# Mus musculus Lrch2 (Leucine-rich repeat and calponin homology domain-containing protein 2)

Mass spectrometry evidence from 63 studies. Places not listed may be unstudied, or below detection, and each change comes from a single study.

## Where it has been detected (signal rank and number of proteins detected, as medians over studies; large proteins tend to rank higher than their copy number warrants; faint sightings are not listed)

• embryo head [no. 870 of 7400 (1 study)]
• neocortex [no. 1600 of 5100 (1 study)]
• embryonic cerebral cortex [no. 2000 of 6200 (2 studies, 1900 to 2200)]
• inhibitory forebrain neurons [no. 1700 of 3800 (1 study)]
• cortical neurons [no. 2600 of 5800 (6 studies, 1800 to 3500)]
• hippocampal neurons [no. 3000 of 7300 (2 studies, 2800 to 3100)]
• cortical neurons (Mus musculus with West Nile virus) [no. 2700 of 4800 (1 study)]
• somites [no. 3300 of 7500 (1 study)]
• anterior presomitic mesoderm [no. 3500 of 7500 (1 study)]
• embryonic fibroblasts [no. 3400 of 6900 (9 studies, middle half 2900 to 5000)]
• primary neurons [no. 4000 of 9200 (1 study)]
• ovary [no. 3900 of 7900 (1 study)]
• pluripotent stem cells [no. 3700 of 7000 (1 study)]
• C2C12 cells [no. 3400 of 6100 (2 studies, 2800 to 4100)]
• posterior presomitic mesoderm [no. 3800 of 7400 (1 study)]
• cortical cultures [no. 2900 of 4200 (1 study)]
• embryonic stem cells [no. 3300 of 5300 (11 studies, middle half 2900 to 3700)]
• spinal cord stem cell cultures [no. 3300 of 4900 (1 study)]
• spinal cord neural stem cells [no. 3500 of 5400 (1 study)]
• hippocampus [no. 4300 of 7500 (2 studies, 4100 to 4400)]
• striatum [no. 4400 of 7800 (3 studies, 4200 to 4500)]
• head [no. 3900 of 5800 (1 study)]
• spermatocytes [no. 4300 of 7000 (1 study)]
• muscle stem cells [no. 4300 of 6900 (1 study)]
• embryo [no. 3900 of 5700 (1 study)]
• brain [no. 4900 of 8600 (4 studies, 3600 to 5600)]
• colon [no. 5700 of 9400 (2 studies, 5600 to 5900)]
• cerebral cortex [no. 5500 of 8600 (1 study)]
• fibroblasts [no. 5400 of 7900 (1 study)]
• kidney glomerulus [no. 5700 of 8800 (1 study)]
• lung [no. 6000 of 9700 (1 study)]

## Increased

• Zbed6 knockout vs wild type — C2C12 mouse myoblast cells — 1.7-fold
• Lsd1 knockout vs wild type — mouse CCE embryonic stem cells — 1.4-fold (n=4)
• 120 h vs 0 h — mouse embryonic stem cell-derived gastruloids — 1.6-fold (n=3)
• early diplotene vs late pachytene spermatocytes — sorted male germ cells from mouse testis — 3-fold (n=3)

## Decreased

• 4 weeks vs 1 week of age — brain of C57BL/6J mice — 4.4-fold (n=9)
• XO vs XX wild type — female 1.8 XX mouse embryonic stem cells — 1.5-fold (n=6)
• early pachytene vs zygotene spermatocytes — sorted male germ cells from mouse testis — 1.8-fold (n=3)

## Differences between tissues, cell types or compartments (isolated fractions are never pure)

• nucleus vs cytosol — mouse neural stem cells — 1.9-fold lower (n=4)

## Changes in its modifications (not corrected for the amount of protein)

• S323 phosphorylation (Q3UMG5): high KCl (56 mM, 5 min) vs low KCl (5.6 mM, 5 min) — cultured hippocampal neurons from mouse embryos (DIV21) — 1.5-fold higher (n=4)
• S526 phosphorylation (Q3UMG5): 4OHT induction of cRAF-ErT2 (2 h) vs non-induced, both with DMSO — Erk1-knockout, Erk2-null mouse embryonic stem cells expressing analogue-sensitive Erk2 Q103A and inducible cRAF-ErT2 — 3.3-fold higher (n=3)
• S529 phosphorylation (Q3UMG5): 4OHT induction of cRAF-ErT2 (2 h) vs non-induced, both with DMSO — Erk1-knockout, Erk2-null mouse embryonic stem cells expressing analogue-sensitive Erk2 Q103A and inducible cRAF-ErT2 — 3.7-fold higher (n=3)